# Kryptolebias marmoratus XP_017263676.1 ubiquitin carboxyl-terminal hydrolase isozyme L1-like

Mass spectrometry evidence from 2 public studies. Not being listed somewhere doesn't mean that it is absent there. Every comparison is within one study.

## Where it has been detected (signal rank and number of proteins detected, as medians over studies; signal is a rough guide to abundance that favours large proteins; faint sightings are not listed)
  gonad: rank 49 of 370 (1 study)
  forebrain: rank 190 of 1200 (1 study)
  brain: rank 160 of 810 (1 study)